**exoN (UTP--glucose-1-phosphate uridylyltransferase), Rhizobium favelukesii [W6RD36]**

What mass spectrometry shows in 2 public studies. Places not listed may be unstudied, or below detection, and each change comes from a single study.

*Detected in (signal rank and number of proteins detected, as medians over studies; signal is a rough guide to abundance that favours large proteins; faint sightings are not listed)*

cultured cells — #16 of 3300 (1 study)

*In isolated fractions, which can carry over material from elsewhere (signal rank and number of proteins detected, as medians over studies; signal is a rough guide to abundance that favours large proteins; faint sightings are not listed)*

cultured cells, membranes — #15 of 2800 (1 study)
cultured cells, cytosol — #42 of 1800 (1 study)
cultured cells, culture medium — #93 of 1000 (1 study)